## Cavia porcellus ITIH4 (Uncharacterized protein)

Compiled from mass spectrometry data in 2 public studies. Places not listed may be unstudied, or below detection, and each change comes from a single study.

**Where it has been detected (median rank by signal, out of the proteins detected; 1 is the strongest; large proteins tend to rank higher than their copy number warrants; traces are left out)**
  choroid	rank 110 of 6700 (1 study)
  sclera	rank 200 of 6100 (1 study)
  cochlea	rank 140 of 1300 (1 study)
  retina	rank 3600 of 6600 (1 study)